# Rattus norvegicus LOC100360095 (Urinary protein 4) [D3ZIF6]

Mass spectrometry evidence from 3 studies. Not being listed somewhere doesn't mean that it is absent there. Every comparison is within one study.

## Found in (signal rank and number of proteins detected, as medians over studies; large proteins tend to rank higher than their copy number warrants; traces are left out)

- urine	no. 19 of 1900 (1 study)

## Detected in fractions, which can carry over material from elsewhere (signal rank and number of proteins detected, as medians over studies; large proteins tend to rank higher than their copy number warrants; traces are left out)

- primary hepatocytes, culture medium	no. 96 of 720 (1 study)
- liver, microsomes	no. 850 of 5400 (1 study)